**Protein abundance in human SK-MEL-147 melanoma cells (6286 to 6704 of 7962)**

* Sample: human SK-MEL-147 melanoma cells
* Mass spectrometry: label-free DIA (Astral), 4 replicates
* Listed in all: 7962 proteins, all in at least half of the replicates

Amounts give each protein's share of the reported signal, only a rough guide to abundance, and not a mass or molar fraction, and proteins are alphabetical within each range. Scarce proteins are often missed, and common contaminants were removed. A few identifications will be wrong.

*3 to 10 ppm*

* ABHD6
* ABITRAM
* ACAD11
* ACYP2
* ADAT3
* AEN
* AGFG2
* AGO1
* AGO4/AGO3/AGO1
* ALKBH3
* ALKBH4
* AMOTL1
* ANKRD13C
* ANKRD13D
* ANKRD16
* ANKRD27
* ANTXR1
* AP4B1
* AP5Z1
* APBA2
* APBB2
* APLP2
* APPBP2
* ARID3A
* ARID4B
* ARL5B
* ARRDC1
* ASB1
* ASXL1
* ATP2B2
* ATP7A
* ATRIP
* BACC1
* BAHD1
* BIRC5
* BORCS5
* BRAF
* BRWD1
* BTBD1
* BTN2A1
* C8orf48
* C9orf50
* C9orf85
* CALCOCO1
* CALCOCO2
* CALHM5
* CAMKK2
* CCDC117
* CCDC71L
* CCDC77
* CCNL1
* CD82
* CDC42EP2
* CDC7
* CDIN1
* CDKN1B
* CENPK
* CENPL
* CEP152
* CEP192
* CFAP97
* CHD6
* CHD7
* CHPF
* CLK2
* CLMP
* CLU
* CNOT6
* COMMD8
* COMTD1
* COQ8A
* COX17
* CPEB4
* CRTC1
* CYLD
* CYTH1
* D2HGDH
* DAAM1
* DAB2IP
* DCAF6
* DCP1B
* DCUN1D3
* DCUN1D4
* DDHD2
* DENND2B
* DENND4B
* DENND4C
* DIP2A
* DNAJC25
* DPF3
* DROSHA
* DTNA
* DTX3
* DXO
* EBAG9
* EEF2KMT
* EFCAB14
* ELF2
* ENC1
* EPB41L5
* EPC1
* EPC2
* EPN2
* ESCO2
* ESPL1
* ETV6
* EVL
* FAM171A1
* FAM210B
* FAM83B
* FANCA
* FBXL19
* FBXO33
* FBXO41
* FBXO42
* FBXO5
* FBXO9
* FBXW2
* FBXW9
* FGD4
* FIG4
* FIRRM
* FLI1
* FLVCR1
* FLYWCH1
* FN3K
* FPGT
* FRMD8
* FSTL1
* FUT11
* GARRE1
* GATAD1
* GDE1
* GEN1
* GID4
* GID8
* GLCE
* GLIPR2
* GMIP
* GNB1L
* GNPTAB
* GON4L
* GON7
* GPAM
* GPANK1
* GPBP1L1
* GPCPD1
* GRIP1
* GSTZ1
* GTF2H2C
* GTF3C6
* HACD1
* HAUS1
* HAUS2
* HDHD2
* HEATR5A
* HMBOX1
* HMGCR
* HMGXB4
* HPS3
* HSPG2
* ICE2
* ICMT
* IFIT1
* IGSF8
* IL1RAP
* IMPA2
* ING1
* INPP5B
* INTS15
* IREB2
* ISY1
* ITFG1
* ITGA1
* ITGB3
* ITPKA
* JADE2
* KANK1
* KANSL2
* KBTBD6/KBTBD7
* KIAA1671
* KLHL18
* KPTN
* LCOR
* LDLRAP1
* LIN54
* LRRC1
* LRRK1
* LTBR
* LZTR1
* MAGI1
* MAN2C1
* MAST2
* MBD1
* MBOAT2
* MCL1
* MCRIP2
* MDK
* MECOM
* MED7
* MEX3C
* MGAT5
* MICAL1
* MIGA1
* MLX
* MRC2
* MT-ND1
* MTHFR
* MTNAP1
* MTO1
* MTRES1
* MTSS2
* MYADM
* MYBL2
* MYCBP
* MYO5B
* MYPN
* MYSM1
* NABP2
* NADSYN1
* NAGA
* NAGPA
* NBEAL1
* NCOA2
* NDUFAF6
* NFATC3
* NFIB
* NFYC
* NHSL1
* NHSL3
* NKAP
* NKAPD1
* NOSTRIN
* NRIP1
* NRP1
* NTM
* OFD1
* OIP5
* OMA1
* OPHN1
* OXNAD1
* PACC1
* PAG1
* PAM
* PAN2
* PARP9
* PARS2
* PATJ
* PBRM1
* PDCD2
* PER2
* PEX12
* PEX6
* PFKFB4
* PGS1
* PHACTR2
* PHC1
* PHF19
* PHF20
* PIAS4
* PIGG
* PIK3C2B
* PKD2
* PKP4
* PLAAT3
* PLAT
* PLEKHA3
* PLEKHG3
* PLEKHN1
* PNPLA2
* PNPLA4
* POC1A
* POLM
* POLR3H
* POLR3K
* POT1
* PPTC7
* PRKD2
* PRMT9
* PROSER1
* PRXL2C
* PSRC1
* PTPRG
* PTPRS
* R3HDM1
* R3HDM4
* RAB11FIP2
* RAB28
* RAP2C
* RASSF1
* RASSF5
* RDH10
* REL
* RFLNB
* RGS14
* RGS22
* RHOT1
* RIN2
* RIN3
* RNASEL
* RNF10
* RNF216
* RNF34
* RREB1
* RRN3
* RTEL1
* RWDD2B
* RXRA
* SCAPER
* SCLT1
* SCNM1
* SCYL3
* SECISBP2L
* SELENOK
* SIK2
* SIK3
* SIVA1
* SLC15A4
* SLC22A8
* SLC25A28
* SLC25A40
* SLC30A6
* SLC35C1
* SLC44A2
* SLC4A10
* SLC5A3
* SLC9A6
* SMARCD3
* SMIM26
* SNAPC4
* SNRNP48
* SNX14
* SNX21
* SORT1
* SOX13
* SPICE1
* SPOP
* SPRY2
* SPRY4
* SRF
* STIL
* STK11
* STXBP5
* SUPT7L
* TAF5L
* TAOK2
* TAPT1
* TASP1
* TBC1D2
* TBC1D20
* TBC1D22B
* TBCEL
* TBCK
* TCAF2
* TECPR2
* TENT2
* TEP1
* TEX2
* TFAP2D
* TFPT
* TIMM8A
* TINF2
* TLCD3A
* TMEM126B
* TMEM168
* TMEM184C
* TMEM35B
* TMEM50A
* TMEM63A
* TMEM68
* TMEM9B
* TMSB4X
* TNIK
* TNRC6A
* TNRC6B
* TOM1L2
* TP53
* TPBG
* TRAF3
* TRAPPC10
* TRAPPC9
* TRIM14
* TRIM68
* TSC22D4
* TTC13
* TWNK
* TXNDC15
* TYW1
* UBAP1
* UBE2E1
* UBL3
* UGCG
* ULK1
* UPF3A
* USP28
* VEPH1
* VMA22
* VPS8
* WHR1
* WIPF2
* XPA
* XXYLT1
* YAE1
* YAF2
* ZBED1
* ZBTB33
* ZBTB7B
* ZC4H2
* ZCCHC17
* ZCCHC4
* ZDHHC3
* ZFP36L2
* ZFY/ZFX
* ZKSCAN1
* ZNF114
* ZNF324
* ZNF460
* ZNF697
* ZNF827